Bscl2 Seipin in Rattus norvegicus

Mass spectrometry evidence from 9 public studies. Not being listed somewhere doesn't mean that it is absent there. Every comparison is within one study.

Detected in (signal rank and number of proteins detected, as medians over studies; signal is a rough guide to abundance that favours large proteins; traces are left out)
- testis	rank 1700 of 2900 (3 studies, 1700 to 2600)
- spinal cord	rank 3700 of 6200 (3 studies, 2600 to 3900)
- INS-1E cells	rank 5200 of 10000 (1 study)
- hippocampus	rank 5000 of 8500 (2 studies, 4500 to 5600)

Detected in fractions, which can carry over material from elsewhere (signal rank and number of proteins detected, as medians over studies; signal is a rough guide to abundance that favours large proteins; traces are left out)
- INS-1E cells, membranes	rank 2600 of 9300 (1 study)

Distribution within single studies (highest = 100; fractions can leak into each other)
- fractions of INS-1E cells: membranes 100, whole 31, nucleus 19

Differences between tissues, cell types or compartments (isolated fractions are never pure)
- Rattus norvegicus INS-1E cells; membrane fraction vs total lysate: 2.6x higher (n=3)
- Rattus norvegicus INS-1E cells; nucleus vs total lysate: 1.7x lower (n=3)
- Rattus norvegicus; testis vs kidney: quantified only in testis (n=4)